**Protein phosphatase (Pptc7) in Rattus norvegicus**

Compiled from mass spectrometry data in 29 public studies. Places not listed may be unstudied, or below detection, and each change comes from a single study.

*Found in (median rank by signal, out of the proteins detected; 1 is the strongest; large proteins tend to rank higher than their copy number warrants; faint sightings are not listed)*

  atrial cardiomyocytes — rank 1800 of 4400 (1 study)
  left ventricle — rank 2000 of 5400 (1 study)
  cerebellar white matter — rank 1900 of 4900 (1 study)
  heart left ventricle — rank 1600 of 3300 (4 studies, 1500 to 2500)
  right ventricle — rank 2200 of 5300 (1 study)
  heart — rank 2200 of 4500 (6 studies, 210 to 3400)
  cardiomyocytes — rank 2400 of 4000 (1 study)
  frontal cortex — rank 2700 of 4800 (1 study)
  kidney tubules — rank 3100 of 5900 (1 study)
  left atrium — rank 3100 of 5600 (1 study)
  right atrium — rank 3100 of 5700 (1 study)
  spinal cord — rank 3500 of 6700 (2 studies, 3400 to 3500)
  hippocampus — rank 3300 of 5600 (5 studies, 2600 to 4400)
  cerebellum molecular layer — rank 3100 of 5100 (1 study)
  nucleus accumbens — rank 3400 of 5900 (2 studies, 2900 to 3900)
  glomerulus — rank 3800 of 6200 (1 study)
  kidney — rank 4600 of 7600 (2 studies, 4400 to 4800)
  bone marrow mesenchymal stromal cells — rank 5000 of 7300 (1 study)
  INS-1E cells — rank 6500 of 10000 (1 study)

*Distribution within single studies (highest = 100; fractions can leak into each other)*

  left ventricle 100, right ventricle 81, left atrium 39, right atrium 34

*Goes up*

  membrane-enriched fraction of rat L6 myoblast cell line differentiated into myotubes | 7-day myotubes vs undifferentiated myoblasts | 1.4-fold (n=3)

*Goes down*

  neonatal rat ventricular myocytes in culture | Tbx18 transduction vs GFP transduction | 1.3-fold (n=5)

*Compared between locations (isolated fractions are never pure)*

  heart tissue of rats | left atrium vs left ventricle | 2.5-fold lower (n=3)
  heart tissue of rats | right atrium vs right ventricle | 2.3-fold lower (n=3)